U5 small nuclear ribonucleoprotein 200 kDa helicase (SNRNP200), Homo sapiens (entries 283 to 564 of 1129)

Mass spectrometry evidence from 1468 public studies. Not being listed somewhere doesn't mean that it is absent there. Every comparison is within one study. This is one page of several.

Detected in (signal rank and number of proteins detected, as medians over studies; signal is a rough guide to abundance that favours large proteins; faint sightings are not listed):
  small airway; #250 of 2600 (1 study)
  N/TERT keratinocytes; #330 of 4700 (1 study)
  regulatory T cells; #270 of 3100 (1 study)
  Ishikawa cells; #360 of 5400 (2 studies, 250 to 460)
  PSN1 cells; #460 of 8900 (1 study)
  cerebral organoids; #370 of 5700 (8 studies, middle half 220 to 530)
  A549 cells; #380 of 6200 (30 studies, middle half 160 to 800)
  VCaP cells; #390 of 6300 (2 studies, 130 to 650)
  KMS-34 cells; #340 of 4700 (1 study)
  SK-N-SH cells (Homo sapiens with West Nile virus); #280 of 3200 (1 study)
  neuroblastoma cells; #260 of 2700 (2 studies, 160 to 350)
  Caco-2 cells; #330 of 4500 (7 studies, 110 to 900)
  iPSC-derived neural stem cells; #190 of 1500 (1 study)
  HEK293T cells; #350 of 4900 (49 studies, middle half 150 to 510)
  HEK293 cells; #360 of 5400 (53 studies, middle half 170 to 620)
  BT12 cells; #240 of 2400 (1 study)
  medulloblastoma tumor; #450 of 8300 (1 study)
  iPSC-derived neural stem cells (Homo sapiens with Zika virus); #190 of 1500 (1 study)
  SUM159PT cells; #370 of 5600 (6 studies, 43 to 1000)
  activated CD4+ T cells; #300 of 3400 (1 study)
  RERF-LC-KJ cells; #290 of 3300 (1 study)
  LGG275 astrocytoma cells; #370 of 5300 (1 study)
  naive B cells; #290 of 3300 (2 studies, 230 to 360)
  iris; #270 of 2800 (1 study)
  WM-266-4 cells; #260 of 2500 (1 study)
  Tig120 fibroblasts; #300 of 3500 (1 study)
  SiHa cells (Homo sapiens with Human papillomavirus type 16); #320 of 3900 (1 study)
  pancreatic cancer cells; #410 of 6300 (3 studies, 120 to 640)
  brain microvascular endothelial cells; #360 of 4900 (5 studies, 290 to 840)
  umbilical cord blood; #240 of 2200 (1 study)
  MRC-5 cells; #360 of 4700 (2 studies, 280 to 430)
  differentiated neural progenitor cells; #400 of 5900 (1 study)
  pericytes (Homo sapiens with Human immunodeficiency virus 1 with Severe acute respiratory syndrome coronavirus 2); #420 of 6500 (1 study)
  ovarian carcinoma; #350 of 4400 (1 study)
  valve interstitial cells; #460 of 7600 (1 study)
  NCI-H838 cells; #300 of 3100 (1 study)
  LUHMES cells; #360 of 4700 (2 studies, 65 to 660)
  foreskin fibroblasts; #380 of 5100 (2 studies, 140 to 620)
  pancreatic islets; #360 of 4700 (3 studies, 340 to 1100)
  AsPC-1 cells; #340 of 4000 (3 studies, 140 to 580)
  induced regulatory T cells; #320 of 3500 (1 study)
  QBI-293 cells; #450 of 7000 (1 study)
  A375 cells; #400 of 5600 (16 studies, middle half 170 to 670)
  OECM-1 cells; #440 of 6700 (1 study)
  HK-2 cells (Homo sapiens with Severe acute respiratory syndrome coronavirus 2); #360 of 4300 (1 study)
  MCF7 cells; #350 of 4100 (38 studies, middle half 150 to 710)
  SEM cells; #490 of 8100 (1 study)
  midbrain organoids; #360 of 4400 (2 studies, 290 to 430)
  fibroblasts; #420 of 5700 (6 studies, 54 to 1300)
  OCI cells; #300 of 2900 (1 study)
  ChiPS4 cells; #350 of 3900 (1 study)
  pericytes (Homo sapiens with Severe acute respiratory syndrome coronavirus 2); #450 of 6500 (1 study)
  B cells; #300 of 2900 (3 studies, 45 to 1000)
  MKN cells; #270 of 2200 (1 study)
  ERα-CALUX cells; #390 of 4700 (1 study)
  SW1463 cells; #530 of 8600 (1 study)
  OE33 cells; #390 of 4600 (2 studies, 180 to 590)
  HBEC3-KT cells; #390 of 4600 (1 study)
  22Rv1 cells; #410 of 5100 (9 studies, middle half 180 to 610)
  MIA PaCa-2 cells; #410 of 5100 (13 studies, middle half 230 to 500)
  OV81.2 cells; #490 of 7200 (1 study)
  cortical plate; #300 of 2600 (1 study)
  RPE1 cells; #320 of 3000 (5 studies, 290 to 900)
  HFE cells; #240 of 1700 (1 study)
  SW48 cells; #340 of 3400 (1 study)
  Huh7 cells; #480 of 6500 (14 studies, middle half 340 to 700)
  glioma stem cells; #500 of 7000 (3 studies, 410 to 570)
  RD cells; #520 of 7700 (2 studies, 140 to 900)
  CD3+ T cells; #330 of 3100 (1 study)
  cancer-associated fibroblasts; #490 of 6700 (2 studies, 150 to 820)
  ventricular zone; #300 of 2600 (1 study)
  NB1 cells; #540 of 8300 (2 studies, 48 to 1000)
  ARPE-19 cells; #490 of 6600 (2 studies, 120 to 860)
  mammary epithelial and breast cancer cell lines; #400 of 4300 (1 study)
  pancreatic tumor epithelium; #340 of 3200 (1 study)
  astrocytes; #390 of 4000 (3 studies, 280 to 980)
  Calu-3 cells (Homo sapiens with Severe acute respiratory syndrome coronavirus 2); #530 of 7400 (4 studies, 62 to 1300)
  DAOY cells; #480 of 5900 (2 studies, 260 to 700)
  2102Ep cells; #360 of 3200 (1 study)
  U-87 MG cells; #450 of 5200 (4 studies, 250 to 850)
  NBL-S cells; #390 of 3900 (1 study)
  triple-negative breast cancer cells; #300 of 2300 (1 study)
  MelJuSo cells; #450 of 5000 (2 studies, 140 to 760)
  AGS cells; #460 of 5300 (3 studies, 420 to 840)
  NLF cells; #380 of 3600 (1 study)
  PEO1 cells; #510 of 6300 (1 study)
  C1R cells; #310 of 2200 (1 study)
  MDA-MB-231 cells; #420 of 4100 (40 studies, middle half 220 to 730)
  pluripotent stem cells; #490 of 5600 (1 study)
  NUGC cells; #310 of 2200 (1 study)
  stem cell-derived cardiomyocyte aggregates; #420 of 4000 (1 study)
  BPH1 cells; #260 of 1600 (1 study)
  SW480 cells; #540 of 6500 (9 studies, middle half 260 to 720)
  HT-29 cells; #570 of 7100 (6 studies, 120 to 1400)
  THP-1 macrophages; #470 of 4800 (9 studies, middle half 400 to 820)
  ACHN cells; #400 of 3400 (1 study)
  BJ-5ta cells; #550 of 6400 (1 study)
  SK-MEL-147 cells; #610 of 8000 (1 study)
  MD55A3 cells; #610 of 7700 (1 study)
  monocytes (Homo sapiens with Zika virus); #370 of 2800 (1 study)
  LS174T cells; #480 of 4700 (2 studies, 310 to 650)
  trophectoderm-like cells; #650 of 8600 (1 study)
  A431/CCKBR cells; #420 of 3500 (1 study)
  brainstem organoids; #390 of 3000 (1 study)
  trophoblast stem cells; #510 of 5200 (2 studies, 130 to 890)
  HEK293 Flp-In cells; #650 of 8400 (1 study)
  MOLM-13 cells; #490 of 4800 (4 studies, 170 to 880)
  honeycomb cyst airway; #420 of 3500 (1 study)
  hepatic stellate cells; #570 of 6400 (1 study)
  adipose-derived stem cells; #400 of 3100 (1 study)
  SiHa cells; #270 of 1400 (1 study)
  meibomian gland carcinoma cells; #440 of 3800 (1 study)
  HFF cells infected with parasites (Toxoplasma gondii with Homo sapiens); #460 of 4000 (1 study)
  EA.hy926 cells; #650 of 7900 (2 studies, 360 to 930)
  NCI-H1975 cells; #540 of 5500 (2 studies, 310 to 770)
  iPSC-derived astrocytes; #610 of 6800 (4 studies, 230 to 1000)
  skin tumor; #590 of 6500 (1 study)
  Caki-2 cells; #420 of 3300 (1 study)
  H4 neuroglioma cells; #440 of 3500 (1 study)
  BT-474 cells; #570 of 5800 (4 studies, 37 to 1100)
  skin-derived mast cells; #480 of 4100 (1 study)
  ECRF24 cells; #440 of 3300 (1 study)
  CHLA-266 cells; #400 of 2700 (1 study)
  THP-1 cells; #510 of 4400 (20 studies, middle half 270 to 720)
  bone marrow-derived mesenchymal stromal cells; #200 of 650 (1 study)
  lymph node; #340 of 2000 (1 study)
  C-33 A cells; #280 of 1400 (1 study)
  A2780 cells; #660 of 7300 (3 studies, 570 to 690)
  chronic lymphocytic leukemia cells; #480 of 3800 (3 studies, 190 to 720)
  diffuse intrinsic pontine glioma cells; #400 of 2600 (1 study)
  Merkel cell carcinoma xenograft tumor (Homo sapiens with Mus musculus); #800 of 11000 (1 study)
  SUP-T1 cells; #400 of 2700 (2 studies, 170 to 640)
  BLM cells; #680 of 7700 (1 study)
  bone marrow leukemic blasts; #360 of 2200 (1 study)
  Huh1 cells; #600 of 5900 (2 studies, 100 to 1100)
  iPSC-derived cortical neurons; #580 of 5500 (2 studies, 240 to 920)
  MO3.13 cells; #340 of 1800 (4 studies, 120 to 630)
  neural progenitor cells; #600 of 5700 (5 studies, 99 to 840)
  H1688 cells; #370 of 2200 (1 study)
  T47D cells; #520 of 4300 (8 studies, middle half 310 to 1100)
  iPSC-derived neurons; #650 of 6800 (6 studies, 180 to 1600)
  Calu-3 cells; #690 of 7400 (2 studies, 91 to 1300)
  thyroid; #350 of 1900 (2 studies, 120 to 580)
  dermal lymphatic endothelial cells; #550 of 4600 (1 study)
  K562 cells; #620 of 5900 (24 studies, middle half 130 to 760)
  T cells; #490 of 3700 (7 studies, 200 to 860)
  Jurkat cells; #600 of 5600 (19 studies, middle half 230 to 800)
  LNCaP cells; #580 of 5000 (8 studies, middle half 220 to 980)
  hCMEC/D3 cells; #610 of 5500 (2 studies, 440 to 780)
  NCH82 cells; #420 of 2600 (1 study)
  liver spheroids; #630 of 5900 (1 study)
  Ramos cells; #550 of 4500 (5 studies, 170 to 1000)
  CD8+ CAR-T cells; #660 of 6400 (1 study)
  lung tumor; #570 of 4700 (5 studies, 98 to 2000)
  MM.1S cells; #630 of 5600 (8 studies, middle half 220 to 830)
  OVCAR-8 cells; #650 of 6000 (3 studies, 61 to 850)
  MFM223 and MDA-MB-231 cells; #700 of 6900 (1 study)
  SK-MEL-239 cells; #570 of 4700 (1 study)
  JSQ-3 cells; #480 of 3300 (1 study)
  HMC3 cells; #760 of 8100 (2 studies, 590 to 940)
  NCI-H23 cells; #630 of 5400 (2 studies, 580 to 680)
  NT2 cells; #670 of 6100 (2 studies, 480 to 850)
  UMRC-2 cells; #420 of 2400 (1 study)
  lymphoma cell lines; #820 of 9100 (1 study)
  Panc-1 cells; #630 of 5300 (9 studies, middle half 480 to 940)
  HUVEC; #680 of 6300 (6 studies, 190 to 1200)
  colorectal tumor; #550 of 4000 (5 studies, 330 to 1500)
  placental villi; #490 of 3200 (1 study)
  intestinal organoids; #300 of 1200 (2 studies, 210 to 390)
  metastatic pancreatic ductal adenocarcinoma tumor; #730 of 7000 (1 study)
  placental villi (Homo sapiens with Zika virus); #500 of 3200 (1 study)
  HepG2 cells; #670 of 5800 (21 studies, middle half 200 to 830)
  OMM2.5 cells; #510 of 3400 (1 study)
  JHOC-5 cells; #730 of 6900 (2 studies, 590 to 870)
  MEG-01 cells; #760 of 7300 (2 studies, 740 to 770)
  glioblastoma cells; #630 of 5000 (6 studies, 68 to 2200)
  HPAF-II cells; #550 of 3800 (2 studies, 350 to 750)
  spleen; #510 of 3200 (1 study)
  mobilized peripheral blood CD34+ cells; #820 of 8300 (1 study)
  MCF10A cells; #610 of 4500 (10 studies, middle half 460 to 1100)
  H460 cells; #630 of 4800 (2 studies, 560 to 690)
  H1299 cells; #780 of 7300 (3 studies, 700 to 1400)
  prefrontal cortex; #850 of 8500 (1 study)
  telencephalic organoids; #710 of 5900 (1 study)
  T24 cells; #610 of 4400 (4 studies, 29 to 1400)
  AC16 cells; #750 of 6500 (2 studies, 740 to 760)
  hepatic progenitor cells; #540 of 3400 (1 study)
  trophectoderm stem cells; #510 of 3000 (1 study)
  CD4+ CAR-T cells; #670 of 5100 (1 study)
  IGROV1 cells; #680 of 5200 (1 study)
  exocrine pancreas parenchyma; #470 of 2500 (1 study)
  epidermal keratinocytes; #560 of 3400 (2 studies, 110 to 1000)
  CD8+ T cells; #470 of 2400 (4 studies, 310 to 660)
  iPSC-derived cardiomyocytes; #650 of 4600 (8 studies, middle half 490 to 790)
  brain endothelial cells; #890 of 8500 (1 study)
  SK-N-BE(2) cells; #780 of 6600 (2 studies, 120 to 1400)
  LN-229 cells; #430 of 2000 (2 studies, 120 to 740)
  melanoma; #830 of 7300 (3 studies, 320 to 1600)
  breast tumor; #620 of 4100 (7 studies, 350 to 1300)
  retina; #620 of 4100 (2 studies, 170 to 1100)
  SUIT-2 cells; #470 of 2300 (2 studies, 440 to 490)
  NCI-H660 cells; #950 of 9500 (1 study)
  NCI-H292 cells; #440 of 2000 (1 study)
  cortical neurons; #460 of 2200 (1 study)
  colon mucosa; #600 of 3700 (4 studies, 480 to 720)
  HEK293T cells (Homo sapiens with Human immunodeficiency virus 1); #280 of 800 (1 study)
  HSC-6 cells; #560 of 3200 (1 study)
  pancreatic stroma; #440 of 2000 (1 study)
  SK-MEL-2 cells; #800 of 6600 (1 study)
  lung microvascular endothelial cells; #670 of 4600 (1 study)
  prostate cancer cells; #670 of 4500 (4 studies, 120 to 950)
  RPMI-8226 cells; #690 of 4900 (3 studies, 240 to 880)
  vertebra bone marrow; #740 of 5400 (1 study)
  HPAC cells; #490 of 2400 (3 studies, 180 to 640)
  prostate cancer organoids; #840 of 7100 (1 study)
  synovial fibroblasts; #780 of 6000 (1 study)
  kidney organoids; #620 of 3800 (2 studies, 500 to 750)
  leukemic stem/progenitor cells; #890 of 7800 (1 study)
  A375R cells; #760 of 5600 (1 study)
  KM12C cells; #830 of 6800 (1 study)
  double-positive cells; #770 of 5800 (1 study)
  nasal epithelium ALI culture; #660 of 4300 (1 study)
  neurons; #770 of 5800 (1 study)
  cartilage chondrocytes; #560 of 3100 (1 study)
  limbal epithelial stem cells; #650 of 4100 (1 study)
  lung endothelial cells; #960 of 8500 (1 study)
  induced neurons; #790 of 5900 (5 studies, 160 to 1200)
  HEK293A cells; #690 of 4400 (1 study)
  kidney endothelial cells; #960 of 8500 (1 study)
  skin mast cells; #570 of 2900 (1 study)
  intestine; #530 of 2600 (1 study)
  HD-MB03 cells; #690 of 4300 (2 studies, 670 to 720)
  podocytes; #550 of 2700 (2 studies, 360 to 730)
  SK-BR-3 cells; #790 of 5600 (3 studies, 41 to 950)
  luminal progenitor cells; #810 of 5800 (1 study)
  AML cells; #820 of 5800 (4 studies, 29 to 1300)
  BT-20 cells; #830 of 6000 (2 studies, 87 to 1600)
  mesenchymal stem cells; #740 of 4800 (4 studies, 130 to 1100)
  OVSAHO cells; #760 of 5000 (1 study)
  cardiac endothelial cells; #990 of 8400 (1 study)
  BE(2)-C cells; #800 of 5400 (2 studies, 730 to 860)
  aortic endothelial cells; #850 of 6100 (2 studies, 740 to 950)
  paraganglioma; #640 of 3500 (1 study)
  H441 cells; #940 of 7600 (3 studies, 380 to 1000)
  RPTEC/TERT1 cells; #630 of 3300 (2 studies, 590 to 660)
  KM12SM cells; #890 of 6700 (1 study)
  nasal epithelium ALI culture (Homo sapiens with Severe acute respiratory syndrome coronavirus 2); #720 of 4300 (1 study)
  SCC61 cells; #630 of 3300 (1 study)
  adipose tissue mast cells; #600 of 3000 (1 study)
  MV4-11 cells; #870 of 6300 (6 studies, 180 to 1400)
  MNT-1 cells; #830 of 5800 (2 studies, 530 to 1100)
  bronchial epithelial cells (Homo sapiens with Severe acute respiratory syndrome coronavirus 2); #800 of 5400 (1 study)
  HMy2.C1R cells; #970 of 7700 (1 study)
  BeWo b30 cells; #700 of 4000 (1 study)
  LPS141 cells; #900 of 6600 (1 study)
  SGBS preadipocytes; #560 of 2600 (1 study)
  right atrial appendage; #700 of 3900 (1 study)
  HCA2 fibroblasts; #490 of 2000 (1 study)
  bronchial epithelial cells (Homo sapiens with Severe acute respiratory syndrome-related coronavirus); #820 of 5400 (1 study)
  iPSC-derived cardiomyocyte differentiation culture; #740 of 4400 (1 study)
  pancreas; #670 of 3600 (6 studies, 470 to 1100)
  kidney cortex; #630 of 3100 (3 studies, 400 to 1100)
  colon cancer cells; #880 of 6100 (1 study)
  OSU-CLL cells; #330 of 840 (1 study)
  transplanted colon organoids; #770 of 4700 (1 study)
  NCI-H2030 cells; #850 of 5600 (2 studies)
  LP-1 cells; #1000 of 8100 (1 study)
  HPDE cells; #580 of 2500 (1 study)
  iPSC-derived microglia; #920 of 6500 (3 studies, 170 to 1700)
  oral squamous cell carcinoma; #780 of 4600 (1 study)
  SK-OV-3 cells; #760 of 4400 (4 studies, 250 to 1400)
  intermediate monocytes; #740 of 4100 (1 study)
  iPSC-derived endothelial cells; #950 of 6700 (1 study)
  blood neutrophils; #720 of 3800 (9 studies, middle half 550 to 1400)
  iPSC-derived midbrain progenitor cells; #940 of 6700 (1 study)
  Capan-2 cells; #570 of 2400 (3 studies, 320 to 660)
  CuFi-5 cells; #700 of 3700 (1 study)
  H226 cells; #660 of 3100 (1 study)
  A549-ACE2 cells (Homo sapiens with Severe acute respiratory syndrome-related coronavirus); #890 of 5700 (1 study)
  thyroid gland; #760 of 4100 (2 studies, 590 to 920)
  Caki-1 cells; #550 of 2200 (3 studies, 370 to 760)
  143B cells; #790 of 4500 (1 study)